# PA1490, Probable transcriptional regulator in Pseudomonas aeruginosa [Q9I3M2]

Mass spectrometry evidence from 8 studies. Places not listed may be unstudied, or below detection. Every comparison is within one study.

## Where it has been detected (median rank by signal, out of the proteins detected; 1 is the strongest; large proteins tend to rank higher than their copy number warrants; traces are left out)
cultured cells (Pseudomonas aeruginosa with Pseudomonas phage WCHPA-P1) [no. 960 of 3400 (1 study)]
cultured cells [no. 2100 of 3800 (5 studies, 1200 to 2400)]
cultured cells (Pseudomonas aeruginosa with Pseudomonas phage phiKZ) [no. 1900 of 2700 (1 study)]

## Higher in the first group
oxaborole-resistant mutant 10 vs wild type [Pseudomonas aeruginosa cultured in LB medium to early stationary phase]: quantified only in Mutant 10 (n=4)